Title: Wwp1 NEDD4-like E3 ubiquitin-protein ligase WWP1 in Mus musculus

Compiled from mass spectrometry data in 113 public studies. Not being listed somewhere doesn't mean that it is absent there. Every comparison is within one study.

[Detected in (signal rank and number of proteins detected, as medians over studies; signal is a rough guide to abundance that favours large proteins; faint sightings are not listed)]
tenocytes  #1400 of 6200 (1 study)
preosteoclasts  #2000 of 5600 (1 study)
kidney glomerulus  #2600 of 8800 (1 study)
thalamus  #2700 of 8800 (1 study)
cortical neurons  #2800 of 8600 (1 study)
quadriceps muscle  #2300 of 4700 (2 studies, 1900 to 2600)
lung  #3000 of 7400 (8 studies, middle half 2900 to 3400)
CD8+ T cells  #3100 of 7700 (3 studies, 2800 to 3700)
sciatic nerve  #2900 of 6400 (5 studies, 2100 to 3600)
tibialis anterior muscle  #2000 of 3000 (1 study)
striatum  #3200 of 7200 (4 studies, 2200 to 3600)
soleus muscle  #2700 of 5100 (2 studies, 2200 to 3200)
hippocampus  #3200 of 6900 (6 studies, 2600 to 5000)
glomeruli  #3800 of 9700 (1 study)
T-cell blasts  #2500 of 4100 (1 study)
gastrocnemius muscle  #2700 of 4700 (2 studies, 2500 to 2900)
hypothalamus  #3100 of 6200 (2 studies, 2900 to 3400)
skeletal muscle  #2600 of 4200 (4 studies, 2200 to 5300)
kidney  #3200 of 6200 (8 studies, middle half 3000 to 3900)
brain  #3600 of 7500 (11 studies, middle half 3300 to 4200)
microglia  #3800 of 8500 (2 studies, 3600 to 4000)
bone marrow-derived macrophages  #3300 of 6300 (6 studies, 1600 to 4200)
small intestine epithelium  #3000 of 4900 (1 study)
cytotoxic T cells  #3400 of 6400 (2 studies, 2600 to 4300)
peritoneal macrophages  #3600 of 6800 (1 study)
liver  #3600 of 6500 (13 studies, middle half 3100 to 4200)
cerebellum  #3700 of 6700 (4 studies, 2600 to 4500)
kidney tubules  #3700 of 6600 (1 study)
gastric epithelial cells  #3000 of 4400 (1 study)
muscle stem cells  #3900 of 6900 (1 study)
prefrontal cortex  #3700 of 6200 (1 study)
cardiomyocytes  #3600 of 5800 (2 studies, 3500 to 3700)
embryonic fibroblasts  #4100 of 6900 (3 studies, 1300 to 4100)
heart left ventricle  #3500 of 5100 (2 studies)
cerebral cortex  #4100 of 6900 (4 studies, 2500 to 4500)
subcutaneous white adipose tissue  #4000 of 6100 (1 study)
colon  #5000 of 9400 (2 studies, 4900 to 5100)
stomach  #4500 of 7100 (1 study)
primary neurons  #5100 of 9200 (1 study)
pelvis  #4200 of 6100 (1 study)
Th17 cells  #4200 of 6000 (1 study)
gonadal adipose tissue  #4300 of 6400 (1 study)
dorsal root ganglion  #5100 of 8800 (2 studies, 4900 to 5200)
thoracic aorta  #4800 of 7900 (1 study)
Th2 cells  #4600 of 7100 (1 study)
T cells  #4700 of 7400 (1 study)
bone marrow  #4900 of 7600 (2 studies, 4200 to 5500)
retina  #4800 of 7300 (1 study)
hepatocytes  #5000 of 7700 (2 studies, 4700 to 5300)
gonadal white adipocytes  #5200 of 7600 (1 study)
spinal cord macrophages  #5500 of 8400 (1 study)
hepatoma cells  #5700 of 8600 (1 study)
visceral adipose tissue  #5900 of 8700 (1 study)
subcutaneous adipose tissue  #6000 of 8700 (1 study)

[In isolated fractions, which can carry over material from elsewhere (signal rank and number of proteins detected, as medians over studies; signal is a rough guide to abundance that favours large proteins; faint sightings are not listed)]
dermal microvascular endothelial cells, extracellular vesicles  #570 of 3300 (1 study)

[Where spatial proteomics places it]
plasma membrane  liver

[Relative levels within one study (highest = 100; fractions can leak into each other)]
cerebellum 100, hippocampus 63, cerebral cortex 39
sciatic nerve 100, dorsal spinal cord 97, dorsal root ganglion 39, paw skin 26
fractions of 4T1 cells: small extracellular vesicles 100, motile vesicles 12, blebbisomes 12, large extracellular vesicles 6, down to 2800 g pellet 3

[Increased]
primary CD4+ T cells from mice transduced with a Foxk1 vector vs primary CD4+ T cells from mice transduced with an empty vector | FOXK1 overexpression vs empty vector, both activated with CD3/CD28 for 48 h | 1.7× (n=4)
primary CD4+ T cells from mice transduced with an empty vector | CD3/CD28 activation for 48 h vs non-stimulated, empty vector | quantified only in Control 48 h (n=4)
kidney of C57BL/6J mice | 4 weeks vs 1 week of age | 1.7× (n=10)
sorted male germ cells from mouse testis | round spermatids vs late diplotene spermatocytes | quantified only in Round spermatids (n=3)

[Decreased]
bone marrow-derived macrophages differentiated in vitro with M-CSF from C57BL/6J mice | LPS (10 ng/ml, 24 h) vs untreated | 1.6× (n=4)
decellularized extracellular matrix of colon from mice | DSS colitis day 10 vs healthy | 3.9× (n=5)
decellularized extracellular matrix of colon from mice | DSS colitis day 38 vs healthy | 3× (n=5)
immortalized adult-derived mouse microglial (IMG) cells | LPS (24 h) vs untreated, in wild type cells | 1.7× (n=3)
lung tissue of mice | bleomycin-induced fibrosis at day 28 vs healthy day 0 | 1.6× (n=4)
cultured primary mouse mast cells | IgE and IL-33 vs untreated | quantified only in untreated (n=4)
preosteoclasts derived from mouse bone marrow cells cultured with M-CSF | RANKL vs no RANKL, both with M-CSF and arginine | 1.7× (n=4)
skeletal muscle of C57BL/6N mice | CAG-TFAM overexpression vs control | 2× (n=4)
sorted male germ cells from mouse testis | early pachytene vs zygotene spermatocytes | 2× (n=3)

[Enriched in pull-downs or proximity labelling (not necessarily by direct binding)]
anti-HA pull-downs from homozygous VPS35 D620N knock-in mouse embryonic fibroblasts | LysoTag lysosome IP vs mock IP | 4.6× (n=6)
chromatin immunoprecipitates from formaldehyde-crosslinked lung of C57BL/6N mice | BMAL1 pull-down vs IgG control, ZT7 | 2× (n=3)

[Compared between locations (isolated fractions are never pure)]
extracellular vesicles from mouse 4T1 breast cancer cells | MoVes vs small EVs | 7.3× lower (n=3)
Mus musculus | dorsal spinal cord vs dorsal root ganglia | 2.5× higher (n=6)
Mus musculus | liver vs brain | 1.4× lower (n=2)